Os01g0916800, THO complex subunit 2 in Oryza sativa

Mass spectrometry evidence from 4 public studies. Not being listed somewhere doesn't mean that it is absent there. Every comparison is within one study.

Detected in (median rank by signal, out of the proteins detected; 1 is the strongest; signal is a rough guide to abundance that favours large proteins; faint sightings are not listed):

- leaf: #3700 of 7500 (3 studies, 2500 to 5100)
- seedling: #2900 of 4200 (1 study)
- seed: #4000 of 6000 (1 study)